== Pyrroline-5-carboxylate reductase (PYCRL) in Gallus gallus ==

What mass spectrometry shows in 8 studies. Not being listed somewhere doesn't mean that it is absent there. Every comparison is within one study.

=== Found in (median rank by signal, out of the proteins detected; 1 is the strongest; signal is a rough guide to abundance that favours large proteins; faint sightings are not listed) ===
- midbrain [rank 2600 of 5800 (1 study)]
- liver [rank 3100 of 5300 (1 study)]
- DT40 cells [rank 3200 of 5100 (2 studies, 2200 to 4200)]
- chondrogenic micromass culture [rank 3600 of 5900 (1 study)]
- bursa of Fabricius (Gallus gallus with Reticuloendotheliosis virus) [rank 3800 of 5600 (1 study)]
- brain [rank 4100 of 6300 (1 study)]

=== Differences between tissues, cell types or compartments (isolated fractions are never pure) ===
- Gallus gallus embryo cells; migrasomes (trypsin) vs cell body: 1.5x lower (n=2)